# SCO1989 – Probable proline iminopeptidase in Streptomyces coelicolor

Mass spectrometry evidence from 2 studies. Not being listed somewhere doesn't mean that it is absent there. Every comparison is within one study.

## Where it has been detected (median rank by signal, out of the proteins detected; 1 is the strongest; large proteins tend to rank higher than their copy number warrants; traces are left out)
- cultured cells — no. 1000 of 1900 (2 studies, 740 to 1300)

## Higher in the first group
- strain 2H1I vs wild type, in Streptomyces coelicolor colonies grown on SFM agar: 1.8-fold (n=3)
- strain 9H1A vs wild type, in Streptomyces coelicolor colonies grown on SFM agar: 2.6-fold (n=3)